Putative Macro domain containing protein (C4B63_25g240), Trypanosoma cruzi [A0A2V2VHI3]

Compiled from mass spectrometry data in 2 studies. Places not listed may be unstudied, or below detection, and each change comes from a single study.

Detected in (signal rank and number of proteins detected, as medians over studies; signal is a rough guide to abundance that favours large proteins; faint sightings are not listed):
cultured cells: no. 670 of 3200 (1 study)
cultured cells (Trypanosoma cruzi with Rattus norvegicus): no. 1300 of 3100 (1 study)

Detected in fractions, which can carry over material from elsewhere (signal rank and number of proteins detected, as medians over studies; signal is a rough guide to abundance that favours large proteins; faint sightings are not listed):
cultured cells, soluble fraction: no. 410 of 2000 (1 study)

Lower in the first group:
Trypanosoma cruzi Sylvio X10 amastigotes purified from infected H9-C2 cardiomyocyte cultures vs Trypanosoma cruzi Sylvio X10 epimastigotes from axenic culture; amastigotes vs epimastigotes: 2.6× (n=4)
Trypanosoma cruzi Sylvio X10 cell culture-derived trypomastigotes from infected H9-C2 cardiomyocyte cultures vs Trypanosoma cruzi Sylvio X10 epimastigotes from axenic culture; cell-derived trypomastigotes vs epimastigotes: 2.6× (n=4)